**TOR (Serine/threonine-protein kinase TOR), Arabidopsis thaliana**

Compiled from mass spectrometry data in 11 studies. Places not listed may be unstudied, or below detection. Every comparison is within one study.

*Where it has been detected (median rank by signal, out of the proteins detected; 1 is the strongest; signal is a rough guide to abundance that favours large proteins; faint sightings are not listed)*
- root | #2800 of 7100 (4 studies, 470 to 4300)
- seed | #3100 of 7800 (1 study)
- whole plant | #3500 of 8400 (2 studies, 3000 to 4100)
- shoot | #2800 of 5300 (2 studies, 2600 to 3000)

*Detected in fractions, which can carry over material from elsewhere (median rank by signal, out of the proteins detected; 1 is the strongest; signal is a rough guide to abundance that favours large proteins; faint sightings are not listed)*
- seed, monosomes | #1600 of 6300 (1 study)

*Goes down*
- Arabidopsis thaliana plants | nitrogen starvation vs control with nitrogen, in atg8 nine-gene mutant | 2.7-fold (n=4)

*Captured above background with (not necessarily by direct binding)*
- click-enriched newly synthesized proteins from Arabidopsis thaliana seedlings | AHA-labelled click enrichment vs no-AHA control | 2.1-fold (n=4)

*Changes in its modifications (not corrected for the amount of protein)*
- S548 phosphorylation (Q9FR53): Arabidopsis thaliana suspension cell cultures | phosphate vs phosphate-starved | quantified only in phosphate (n=4)